## TCEA1, Transcription elongation factor A1, Felis catus

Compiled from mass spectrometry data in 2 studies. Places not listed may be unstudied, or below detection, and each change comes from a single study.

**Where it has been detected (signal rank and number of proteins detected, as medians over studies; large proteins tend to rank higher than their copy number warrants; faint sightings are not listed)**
  renal cortex	rank 1400 of 2600 (1 study)
  renal medulla	rank 1600 of 2400 (1 study)
  oocytes	rank 2000 of 3200 (1 study)